zyg-8, Serine/threonine-protein kinase zyg-8, Caenorhabditis elegans

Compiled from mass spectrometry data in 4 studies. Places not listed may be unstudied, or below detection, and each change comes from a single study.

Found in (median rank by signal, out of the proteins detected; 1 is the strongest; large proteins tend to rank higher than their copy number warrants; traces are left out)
  L4 larva | #3000 of 6000 (1 study)
  young adult | #3400 of 5400 (1 study)
  whole body | #3500 of 5300 (3 studies, 3300 to 3600)

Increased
  1-day-old adult Caenorhabditis elegans wild-type worms; cisplatin (300 ug/ml, 6 h) vs untreated: 1.5x (n=4)